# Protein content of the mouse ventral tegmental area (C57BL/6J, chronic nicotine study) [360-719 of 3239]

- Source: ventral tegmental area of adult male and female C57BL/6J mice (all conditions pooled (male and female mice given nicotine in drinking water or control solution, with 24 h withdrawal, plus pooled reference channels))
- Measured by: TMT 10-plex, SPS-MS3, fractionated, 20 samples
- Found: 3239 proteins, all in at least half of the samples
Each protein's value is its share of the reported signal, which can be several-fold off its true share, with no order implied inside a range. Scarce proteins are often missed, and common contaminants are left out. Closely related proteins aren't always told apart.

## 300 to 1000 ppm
Active breakpoint cluster region-related protein (Abr); 3-ketoacyl-CoA thiolase, mitochondrial (Acaa2); Complex I assembly factor ACAD9, mitochondrial (Acad9); Medium-chain acyl-CoA ligase ACSF2, mitochondrial (Acsf2); Actin, alpha skeletal muscle (Acta1/Actc1/Actg2/…); Alpha-actinin-4 (Actn4); Actin-related protein 2 (Actr2); Actin-related protein 3 (Actr3); Disintegrin and metalloproteinase domain-containing protein 22 (Adam22); Beta-adducin (Add2); Alcohol dehydrogenase class-3 (Adh5); Adenylosuccinate synthetase isozyme 1 (Adss1); Adenylosuccinate synthetase isozyme 2 (Adss2); Mitochondrial inner membrane m-AAA protease component AFG3L2 (Afg3l2); Adenylate kinase isoenzyme 1 (Ak1); A-kinase anchor protein 12 (Akap12); Aldo-keto reductase family 1 member A1 (Akr1a1); Aldo-keto reductase family 1 member B1 (Akr1b1); CD166 antigen (Alcam); Alpha-aminoadipic semialdehyde dehydrogenase (Aldh7a1); 4-trimethylaminobutyraldehyde dehydrogenase (Aldh9a1); Ankyrin-1 (Ank1); Ankyrin-3 (Ank3); Anillin (Anln); AP-1 complex subunit beta-1 (Ap1b1).
AP-1 complex subunit gamma-1 (Ap1g1); AP-3 complex subunit delta-1 (Ap3d1); Apolipoprotein A-I (Apoa1); Actin-related protein 2/3 complex subunit 2 (Arpc2); Argininosuccinate synthase (Ass1); Bifunctional purine biosynthesis protein ATIC (Atic); Atlastin-1 (Atl1); Sodium/potassium-transporting ATPase subunit beta-3 (Atp1b3); Plasma membrane calcium-transporting ATPase 1 (Atp2b1); ATP synthase F(0) complex subunit e, mitochondrial (Atp5me); ATP synthase F(0) complex subunit g, mitochondrial (Atp5mg); V-type proton ATPase subunit D (Atp6v1d); V-type proton ATPase subunit F (Atp6v1f); Ataxin-10 (Atxn10); Methylglutaconyl-CoA hydratase, mitochondrial (Auh); Brevican core protein (Bcan); B-cell receptor-associated protein 31 (Bcap31); D-beta-hydroxybutyrate dehydrogenase, mitochondrial (Bdh1); Biliverdin reductase A (Blvra); 3'(2'),5'-bisphosphate nucleotidase 1 (Bpnt1); Basigin (Bsg); Calcium-binding protein 39 (Cab39); Calbindin (Calb1); Calcium/calmodulin-dependent protein kinase type II subunit delta (Camk2d); Calcium/calmodulin-dependent protein kinase type II subunit gamma (Camk2g).
Adenylyl cyclase-associated protein 2 (Cap2); F-actin-capping protein subunit beta (Capzb); OX-2 membrane glycoprotein (Cd200); CD81 antigen (Cd81); Hsp90 co-chaperone Cdc37 (Cdc37); MICOS complex subunit Mic19 (Chchd3); Cytoskeleton-associated protein 5 (Ckap5); CAP-Gly domain-containing linker protein 2 (Clip2); Clathrin light chain A (Clta); UMP-CMP kinase (Cmpk1); Contactin-2 (Cntn2); Contactin-associated protein-like 2 (Cntnap2); COP9 signalosome complex subunit 2 (Cops2); COP9 signalosome complex subunit 4 (Cops4); Coronin-1A (Coro1a); Coronin-1C (Coro1c); Coactosin-like protein (Cotl1); Complexin-1 (Cplx1); Alpha-crystallin B chain (Cryab); Ketimine reductase mu-crystallin (Crym); Exportin-2 (Cse1l); C-terminal-binding protein 1 (Ctbp1); Catenin alpha-2 (Ctnna2); Catenin beta-1 (Ctnnb1); Cathepsin D (Ctsd).
Src substrate cortactin (Cttn); Cullin-3 (Cul3); Cullin-5 (Cul5); Cytochrome c1, heme protein, mitochondrial (Cyc1); CYFIP-related Rac1 interactor B (Cyrib); Aspartate--tRNA ligase, cytoplasmic (Dars1); Acyl-CoA-binding protein (Dbi); Drebrin (Dbn1); Serine/threonine-protein kinase DCLK1 (Dclk1); Dynactin subunit 2 (Dctn2); DNA damage-binding protein 1 (Ddb1); Aromatic-L-amino-acid decarboxylase (Ddc); ATP-dependent RNA helicase DDX1 (Ddx1); ATP-dependent RNA helicase DDX3X (Ddx3x/D1Pas1); Disks large homolog 2 (Dlg2); Disks large homolog 4 (Dlg4); Dihydrolipoyllysine-residue succinyltransferase component of 2-oxoglutarate dehydrogenase complex, mitochondrial (Dlst); Dematin (Dmtn); DnaJ homolog subfamily A member 1 (Dnaja1); DnaJ homolog subfamily C member 5 (Dnajc5); Auxilin (Dnajc6); Dynamin-2 (Dnm2); Dystonin (Dst); Destrin (Dstn); Cytoplasmic dynein 1 light intermediate chain 1 (Dync1li1).
Dynein light chain 2, cytoplasmic (Dynll2); Enoyl-CoA hydratase, mitochondrial (Echs1); Enoyl-CoA delta isomerase 1, mitochondrial (Eci1); Early endosome antigen 1 (Eea1); Elongation factor 1-beta (Eef1b); EF-hand domain-containing protein D2 (Efhd2); Endonuclease domain-containing 1 protein (Endod1); Band 4.1-like protein 1 (Epb41l1); Bifunctional glutamate/proline--tRNA ligase (Eprs1); Ermin (Ermn); S-formylglutathione hydrolase (Esd); Electron transfer flavoprotein subunit alpha, mitochondrial (Etfa); Electron transfer flavoprotein-ubiquinone oxidoreductase, mitochondrial (Etfdh); Mitochondrial fission 1 protein (Fis1); Peptidyl-prolyl cis-trans isomerase FKBP4 (Fkbp4); Flotillin-2 (Flot2); Glucose-6-phosphate 1-dehydrogenase X (G6pdx); Glutamate decarboxylase 1 (Gad1); Neutral alpha-glucosidase AB (Ganab); Glycine--tRNA ligase (Gars1); Guanine deaminase (Gda); Ganglioside-induced differentiation-associated protein 1 (Gdap1); Glial fibrillary acidic protein (Gfap); Gap junction alpha-1 protein (Gja1); Glycerol kinase (Gk).
Glutaredoxin-3 (Glrx3); Glycolipid transfer protein (Gltp); Guanine nucleotide-binding protein subunit alpha-11 (Gna11); Guanine nucleotide-binding protein subunit alpha-13 (Gna13); Guanine nucleotide-binding protein G(q) subunit alpha (Gnaq); Guanine nucleotide-binding protein G(s) subunit alpha isoforms short (Gnas); Guanine nucleotide-binding protein G(z) subunit alpha (Gnaz); Guanine nucleotide-binding protein G(I)/G(S)/G(T) subunit beta-2 (Gnb2); Guanine nucleotide-binding protein G(I)/G(S)/G(O) subunit gamma-2 (Gng2); Glycerol-3-phosphate dehydrogenase [NAD(+)], cytoplasmic (Gpd1); Glycerol-3-phosphate dehydrogenase 1-like protein (Gpd1l); G protein-regulated inducer of neurite outgrowth 1 (Gprin1); Phospholipid hydroperoxide glutathione peroxidase GPX4 (Gpx4); Growth factor receptor-bound protein 2 (Grb2); Glyoxylate reductase/hydroxypyruvate reductase (Grhpr); Glycogen synthase kinase-3 beta (Gsk3b); Gelsolin (Gsn); Glutathione S-transferase Mu 5 (Gstm5); Glutathione S-transferase P 1 (Gstp1/Gstp2); Histone H1.0 (H1-0); Histone H2AX (H2ax); Histone H2A.V (H2az2/H2az1); Histone H3.3 (H3-3a/H3-5/H3c2/…); Hydroxyacylglutathione hydrolase, mitochondrial (Hagh); Adenosine 5'-monophosphoramidase HINT1 (Hint1).
Heterogeneous nuclear ribonucleoprotein D0 (Hnrnpd); Heterogeneous nuclear ribonucleoprotein K (Hnrnpk); Heterogeneous nuclear ribonucleoprotein L (Hnrnpl); Heterogeneous nuclear ribonucleoprotein U (Hnrnpu); Neuron-specific calcium-binding protein hippocalcin (Hpca); Hypoxanthine-guanine phosphoribosyltransferase (Hprt1); GTPase HRas (Hras); Hypoxia up-regulated protein 1 (Hyou1); Isoleucine--tRNA ligase, mitochondrial (Iars2); Isocitrate dehydrogenase [NADP], mitochondrial (Idh2); Inositol monophosphatase 1 (Impa1); Protein IMPACT (Impact); Inositol polyphosphate 1-phosphatase (Inpp1); Importin-5 (Ipo5); IQ motif and SEC7 domain-containing protein 1 (Iqsec1); Intersectin-1 (Itsn1); Isovaleryl-CoA dehydrogenase, mitochondrial (Ivd); Voltage-gated potassium channel subunit beta-2 (Kcnab2); Kinesin-like protein KIF1A (Kif1a); Kinesin-like protein KIF21A (Kif21a); Kinesin-like protein KIF2A (Kif2a); Kinesin heavy chain isoform 5C (Kif5c); Kinesin light chain 1 (Klc1); Kinesin light chain 2 (Klc2); LanC-like protein 2 (Lancl2).
Mitochondrial proton/calcium exchanger protein (Letm1); Leucine-rich glioma-inactivated protein 1 (Lgi1); Prelamin-A/C (Lmna); Lamin-B1 (Lmnb1); Lamin-B2 (Lmnb2); Lon protease homolog, mitochondrial (Lonp1); Prolow-density lipoprotein receptor-related protein 1 (Lrp1); Limbic system-associated membrane protein (Lsamp); Amine oxidase [flavin-containing] A (Maoa); Amine oxidase [flavin-containing] B (Maob); Dual specificity mitogen-activated protein kinase kinase 1 (Map2k1); MAP7 domain-containing protein 2 (Map7d2); Myristoylated alanine-rich C-kinase substrate (Marcks); Macrophage migration inhibitory factor (Mif); 55 kDa erythrocyte membrane protein (Mpp1); Microtubule cross-linking factor 3 (Mtcl3); Cytochrome c oxidase subunit 2 (Mtco2); C-1-tetrahydrofolate synthase, cytoplasmic (Mthfd1); Myosin-9 (Myh9); Myosin light polypeptide 6 (Myl6); Unconventional myosin-XVIIIa (Myo18a); Nucleosome assembly protein 1-like 4 (Nap1l4); Alpha-soluble NSF attachment protein (Napa); Asparagine--tRNA ligase, cytoplasmic (Nars1); Neural cell adhesion molecule 2 (Ncam2).
Nucleolin (Ncl); Protein NDRG1 (Ndrg1); Protein NDRG4 (Ndrg4); NADH dehydrogenase [ubiquinone] 1 alpha subcomplex subunit 12 (Ndufa12); NADH dehydrogenase [ubiquinone] 1 alpha subcomplex subunit 6 (Ndufa6); NADH dehydrogenase [ubiquinone] 1 alpha subcomplex subunit 7 (Ndufa7); NADH dehydrogenase [ubiquinone] 1 beta subcomplex subunit 10 (Ndufb10); NADH dehydrogenase [ubiquinone] 1 beta subcomplex subunit 4 (Ndufb4); NADH dehydrogenase [ubiquinone] 1 beta subcomplex subunit 5, mitochondrial (Ndufb5); NADH dehydrogenase [ubiquinone] 1 beta subcomplex subunit 7 (Ndufb7); NADH dehydrogenase [ubiquinone] 1 subunit C2 (Ndufc2); NADH dehydrogenase [ubiquinone] iron-sulfur protein 3, mitochondrial (Ndufs3); NADH dehydrogenase [ubiquinone] iron-sulfur protein 4, mitochondrial (Ndufs4); NADH dehydrogenase [ubiquinone] iron-sulfur protein 6, mitochondrial (Ndufs6); NADH dehydrogenase [ubiquinone] iron-sulfur protein 7, mitochondrial (Ndufs7); NADH dehydrogenase [ubiquinone] iron-sulfur protein 8, mitochondrial (Ndufs8); LIM zinc-binding domain-containing Nebulette (Nebl); Adaptin ear-binding coat-associated protein 1 (Necap1); Neuronal growth regulator 1 (Negr1); Protein NipSnap homolog 2 (Nipsnap2); Neuroplastin (Nptn); Neurotrimin (Ntm); Obg-like ATPase 1 (Ola1); Oligodendrocyte-myelin glycoprotein (Omg); Oxidation resistance protein 1 (Oxr1).
Proliferation-associated protein 2G4 (Pa2g4); Polyadenylate-binding protein 1 (Pabpc1); Protein kinase C and casein kinase substrate in neurons protein 2 (Pacsin2); Platelet-activating factor acetylhydrolase IB subunit beta (Pafah1b1); Serine/threonine-protein kinase PAK 1 (Pak1); Paralemmin-1 (Palm); Protein PALS2 (Pals2); Poly(rC)-binding protein 1 (Pcbp1); Protein-L-isoaspartate(D-aspartate) O-methyltransferase (Pcmt1); ProSAAS (Pcsk1n); Pyruvate dehydrogenase protein X component, mitochondrial (Pdhx); Protein disulfide-isomerase A4 (Pdia4); Pyridoxal kinase (Pdxk); Chronophin (Pdxp); Profilin-1 (Pfn1); Profilin-2 (Pfn2); Glucose 1,6-bisphosphate synthase (Pgm2l1); Prohibitin 1 (Phb1); Prohibitin-2 (Phb2); PHD finger protein 24 (Phf24); Phytanoyl-CoA hydroxylase-interacting protein-like (Phyhipl); Phosphatidylinositol 4-kinase alpha (Pi4ka); Phosphatidylinositol 5-phosphate 4-kinase type-2 alpha (Pip4k2a); Inactive phospholipase C-like protein 1 (Plcl1); Plastin-3 (Pls3).
Plexin-A4 (Plxna4); Inorganic pyrophosphatase (Ppa1); Protein phosphatase 1 regulatory subunit 7 (Ppp1r7); Serine/threonine-protein phosphatase 2A catalytic subunit alpha isoform (Ppp2ca); Serine/threonine-protein phosphatase 5 (Ppp5c); Thioredoxin-dependent peroxide reductase, mitochondrial (Prdx3); Prolyl endopeptidase-like (Prepl); cAMP-dependent protein kinase type II-alpha regulatory subunit (Prkar2a); cAMP-dependent protein kinase type II-beta regulatory subunit (Prkar2b); Protein kinase C epsilon type (Prkce); Ribose-phosphate pyrophosphokinase 1 (Prps1); Peroxiredoxin-like 2A (Prxl2a); Prosaposin (Psap); PC4 and SFRS1-interacting protein (Psip1); Proteasome subunit alpha type-1 (Psma1); Proteasome subunit alpha type-5 (Psma5); Proteasome subunit alpha type-6 (Psma6); Proteasome subunit alpha type-7 (Psma7); 26S proteasome regulatory subunit 4 (Psmc1); 26S proteasome regulatory subunit 7 (Psmc2); 26S proteasome regulatory subunit 6A (Psmc3); 26S proteasome regulatory subunit 8 (Psmc5); 26S proteasome regulatory subunit 10B (Psmc6); 26S proteasome non-ATPase regulatory subunit 1 (Psmd1); 26S proteasome non-ATPase regulatory subunit 2 (Psmd2).
26S proteasome non-ATPase regulatory subunit 3 (Psmd3); Serine/threonine-protein phosphatase 2A activator (Ptpa); Tyrosine-protein phosphatase non-receptor type 11 (Ptpn11); Receptor-type tyrosine-protein phosphatase zeta (Ptprz1); Ras-related protein Rab-14 (Rab14); Ras-related protein Rab-18 (Rab18); Ras-related protein Rab-2A (Rab2a); Ras-related protein Rab-5B (Rab5b); Geranylgeranyl transferase type-2 subunit alpha (Rabggta); Small ribosomal subunit protein RACK1 (Rack1); Ras-related protein Ral-A (Rala); GTP-binding nuclear protein Ran (Ran); Ras-related protein Rap-1A (Rap1a); Ras-related protein Rap-2a (Rap2a); Radixin (Rdx); Rho-related GTP-binding protein RhoB (Rhob); Rho-related GTP-binding protein RhoG (Rhog); Ribonuclease inhibitor (Rnh1); Rho-associated protein kinase 2 (Rock2); Rabphilin-3A (Rph3a); Large ribosomal subunit protein uL11 (Rpl12); Large ribosomal subunit protein uL13 (Rpl13a); Large ribosomal subunit protein eL8 (Rpl7a); Large ribosomal subunit protein uL10 (Rplp0); Dolichyl-diphosphooligosaccharide--protein glycosyltransferase subunit 1 (Rpn1).
Small ribosomal subunit protein uS17 (Rps11); Small ribosomal subunit protein eS19 (Rps19); Small ribosomal subunit protein uS5 (Rps2); Small ribosomal subunit protein eS1 (Rps3a); Small ribosomal subunit protein eS4 (Rps4x); RNA-splicing ligase RtcB homolog (Rtcb); Phosphatidylinositol-3-phosphatase SAC1 (Sacm1l); Sorting and assembly machinery component 50 homolog (Samm50); Serine--tRNA ligase, cytoplasmic (Sars1); Secretogranin-2 (Scg2); Septin-2 (Septin2); Septin-4 (Septin4); Leukocyte elastase inhibitor A (Serpinb1a); Splicing factor, proline- and glutamine-rich (Sfpq); Sideroflexin-3 (Sfxn3); Sideroflexin-5 (Sfxn5); Serine/threonine-protein kinase SIK3 (Sik3); S-phase kinase-associated protein 1 (Skp1); Excitatory amino acid transporter 1 (Slc1a3); Mitochondrial 2-oxoglutarate/malate carrier protein (Slc25a11); Mitochondrial glutamate carrier 2 (Slc25a18); Mitochondrial glutamate carrier 1 (Slc25a22); Solute carrier family 2, facilitated glucose transporter member 3 (Slc2a3); Vesicular inhibitory amino acid transporter (Slc32a1); Sodium- and chloride-dependent GABA transporter 1 (Slc6a1).
Synaptosomal-associated protein 47 (Snap47); Gamma-synuclein (Sncg); Superoxide dismutase [Cu-Zn] (Sod1); Sepiapterin reductase (Spr); Hsc70-interacting protein (St13); Serine-threonine kinase receptor-associated protein (Strap); Protein SGT1 homolog (Sugt1); Heterogeneous nuclear ribonucleoprotein Q (Syncrip); Synaptotagmin-2 (Syt2); TBC1 domain family member 21 (Tbc1d21); Transcription elongation factor A protein-like 5 (Tceal5); Tyrosine 3-monooxygenase (Th); TOM1-like protein 2 (Tom1l2); Tripeptidyl-peptidase 2 (Tpp2); Tubulin polymerization-promoting protein family member 3 (Tppp3); Tubulin beta-5 chain (Tubb5); Thioredoxin (Txn); Thioredoxin-like protein 1 (Txnl1); NEDD8-conjugating enzyme Ubc12 (Ube2m); Ubiquitin-conjugating enzyme E2 N (Ube2n); (E3-independent) E2 ubiquitin-conjugating enzyme UBE2O (Ube2o); Ubiquitin-conjugating enzyme E2 variant 2 (Ube2v2); UTP--glucose-1-phosphate uridylyltransferase (Ugp2); Cytochrome b-c1 complex subunit 8 (Uqcrq); Ubiquitin carboxyl-terminal hydrolase 5 (Usp5).
Ubiquitin carboxyl-terminal hydrolase 9X (Usp9x); Vesicle-associated membrane protein 2 (Vamp2); Vesicle-associated membrane protein-associated protein A (Vapa); Vesicle-associated membrane protein-associated protein B (Vapb); Prefoldin subunit 3 (Vbp1); Vinculin (Vcl); Vacuolar protein sorting-associated protein 29 (Vps29); Tryptophan--tRNA ligase, cytoplasmic (Wars1); WD repeat-containing protein 7 (Wdr7); Exportin-1 (Xpo1).